**Sus scrofa FAM32A – Uncharacterized protein**

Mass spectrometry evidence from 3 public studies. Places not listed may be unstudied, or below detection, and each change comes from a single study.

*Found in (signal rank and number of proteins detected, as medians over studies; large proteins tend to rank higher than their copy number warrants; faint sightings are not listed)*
  ileum	#1100 of 3300 (1 study)
  jejunum	#1400 of 3500 (1 study)
  duodenum	#1700 of 3500 (1 study)
  pancreas	#3900 of 6900 (1 study)
  pancreatic ductal organoids	#4600 of 8300 (1 study)